PE 16:0_17:1

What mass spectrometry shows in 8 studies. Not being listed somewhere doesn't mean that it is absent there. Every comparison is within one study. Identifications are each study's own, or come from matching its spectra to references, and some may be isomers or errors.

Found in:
• liver (Mus musculus) [2 studies]
• 1771 cells (Canis lupus familiaris) [1 study]
• 17CM98 cells (Canis lupus familiaris) [1 study]
• Abram cells (Canis lupus familiaris) [1 study]
• Angus cells (Canis lupus familiaris) [1 study]
• Bliley cells (Canis lupus familiaris) [1 study]
• C2 cells (Canis lupus familiaris) [1 study]
• CML10C2 cells (Canis lupus familiaris) [1 study]
• CML6M cells (Canis lupus familiaris) [1 study]
• CMT12 cells (Canis lupus familiaris) [1 study]
• CMT27 cells (Canis lupus familiaris) [1 study]
• CTAC cells (Canis lupus familiaris) [1 study]
• Cindy-HSA cells (Canis lupus familiaris) [1 study]
• D17 cells (Canis lupus familiaris) [1 study]
• DH82 cells (Canis lupus familiaris) [1 study]
• Den-HSA cells (Canis lupus familiaris) [1 study]
• Gracie cells (Canis lupus familiaris) [1 study]
• HMPOS cells (Canis lupus familiaris) [1 study]
• Jones cells (Canis lupus familiaris) [1 study]
• Kinsey cells (Canis lupus familiaris) [1 study]
• Moresco cells (Canis lupus familiaris) [1 study]
• Nike cells (Canis lupus familiaris) [1 study]
• OS24 cells (Canis lupus familiaris) [1 study]
• OSA8 cells (Canis lupus familiaris) [1 study]
• PARKS cells (Canis lupus familiaris) [1 study]
• SB cells (Canis lupus familiaris) [1 study]
• STSA-1 cells (Canis lupus familiaris) [1 study]
• Tyler1 cells (Canis lupus familiaris) [1 study]
• Tyler2 cells (Canis lupus familiaris) [1 study]
• Yamane cells (Canis lupus familiaris) [1 study]
• skeletal muscle (Danio rerio) [1 study]
• head (Drosophila melanogaster) [1 study]
• HEK293 cells (Homo sapiens) [1 study]
• stool (Homo sapiens) [1 study]
• A375 cells (Homo sapiens) [1 study]
• feces (Mus musculus) [1 study]
• liver tumor (Mus musculus) [1 study]
• brain (Mus musculus) [1 study]

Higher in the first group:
• ethanol binge (5 g/kg, 9 h) vs saline, fat-1 mice on a high-fat diet, in liver of female fat-1 transgenic mice fed a high-fat diet: 2.4× (n=7)